RPS25 (40S ribosomal protein S25), Felis catus [M3VW27]

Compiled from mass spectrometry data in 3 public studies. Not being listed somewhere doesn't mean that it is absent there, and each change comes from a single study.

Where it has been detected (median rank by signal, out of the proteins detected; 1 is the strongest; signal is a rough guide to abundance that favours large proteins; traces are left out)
- connective tissue [rank 300 of 1800 (1 study)]
- oocytes [rank 410 of 3200 (1 study)]
- blood serum [rank 360 of 1600 (1 study)]
- skeletal muscle [rank 500 of 2100 (1 study)]